es1 (ES1 protein, mitochondrial) in Danio rerio

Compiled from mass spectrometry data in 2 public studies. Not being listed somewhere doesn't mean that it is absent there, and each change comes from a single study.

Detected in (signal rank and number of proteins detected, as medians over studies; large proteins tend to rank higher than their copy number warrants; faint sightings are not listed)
- eye  #20 of 1700 (2 studies, 7 to 33)

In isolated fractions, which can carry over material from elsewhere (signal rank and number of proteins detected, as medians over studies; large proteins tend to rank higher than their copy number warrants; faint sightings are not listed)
- retina photoreceptors, outer segments  #25 of 1000 (1 study)

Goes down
- bbs1 knockout vs wild type [whole eyes of adult zebrafish]: 7.1x (n=4)